## Protein STRICTOSIDINE SYNTHASE-LIKE 12 (SSL12) in Arabidopsis thaliana

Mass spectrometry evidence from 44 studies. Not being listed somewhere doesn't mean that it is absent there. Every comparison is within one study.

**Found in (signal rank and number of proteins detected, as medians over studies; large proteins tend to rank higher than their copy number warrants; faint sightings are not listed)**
  leaf trichomes — #42 of 940 (1 study)
  root — #480 of 4800 (7 studies, 270 to 1400)
  seed — #710 of 4400 (2 studies, 600 to 830)
  cell suspension culture — #980 of 4800 (1 study)
  cultured cells — #1000 of 3500 (3 studies, 930 to 1400)
  dry seed — #1000 of 2800 (1 study)
  whole plant — #1600 of 4600 (5 studies, 1200 to 2600)
  seedling — #1600 of 4100 (16 studies, middle half 1300 to 2000)
  leaf — #1600 of 3400 (4 studies, 1100 to 2200)
  seedling (Arabidopsis thaliana with Actinacidiphila bryophytorum) — #1500 of 2400 (1 study)
  seedling (Arabidopsis thaliana with Actinacidiphila cocklensis) — #1500 of 2400 (1 study)
  leaf epidermis — #2300 of 3700 (1 study)
  shoot — #2900 of 5200 (4 studies, 910 to 4100)

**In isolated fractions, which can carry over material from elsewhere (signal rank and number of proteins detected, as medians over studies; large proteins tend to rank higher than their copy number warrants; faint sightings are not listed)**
  seed, polysomes — #1200 of 5300 (1 study)
  seed, monosomes — #1500 of 6300 (1 study)

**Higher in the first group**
  pNHP1 line vs wild type, in leaves of 28-day-old Arabidopsis thaliana plants: 2.6-fold (n=3)
  pNHP2 line vs wild type, in leaves of 28-day-old Arabidopsis thaliana plants: 2.9-fold (n=3)
  heterozygous uS10c deletion vs wild type, in 3-day-old Arabidopsis thaliana seedlings: 2.1-fold (n=3)
  bpg2 mutant with heterozygous uS10c deletion vs wild type, in 3-day-old Arabidopsis thaliana seedlings: 2.3-fold (n=3)
  light-grown vs dark-grown, in Arabidopsis thaliana cell suspension cultures: 3.6-fold (n=4)
  nitrogen starvation vs control with nitrogen, in Arabidopsis thaliana Col-0 plants: 1.9-fold (n=4)
  nitrogen starvation vs control with nitrogen, in atg5 knockout, in Arabidopsis thaliana plants: 2.4-fold (n=4)
  nitrogen starvation vs control with nitrogen, in atg7 knockout, in Arabidopsis thaliana plants: 2.3-fold (n=4)
  nitrogen starvation vs control with nitrogen, in atg8 nine-gene mutant, in Arabidopsis thaliana plants: 1.8-fold (n=4)

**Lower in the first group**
  72 h white light vs 0 h (etiolated), in whole seedlings of Arabidopsis thaliana Col-0 grown 3 days in the dark: 1.6-fold (n=3)
  96 h white light vs 0 h (etiolated), in whole seedlings of Arabidopsis thaliana Col-0 grown 3 days in the dark: 1.7-fold (n=3)
  carbon starvation vs control with carbon, in atg5 knockout, in Arabidopsis thaliana plants: 1.6-fold (n=4)

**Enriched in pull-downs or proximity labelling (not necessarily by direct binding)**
  CASP1-TurboID vs cytosolic TurboID, in streptavidin pull-downs from roots of Arabidopsis thaliana seedlings fed biotin: 6.1-fold (n=3)
  SWP73B-YFP pull-down vs YFP-only control, in anti-GFP pull-downs from three-week-old Arabidopsis thaliana plants: 3-fold (n=6)
  AHA-labelled click enrichment vs no-AHA control, in click-enriched newly synthesized proteins from Arabidopsis thaliana seedlings: quantified only in AHA unstressed (n=4)

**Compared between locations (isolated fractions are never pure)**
  purified trichomes vs trichome-depleted leaf, in Arabidopsis thaliana: quantified only in Purified trichomes (n=4)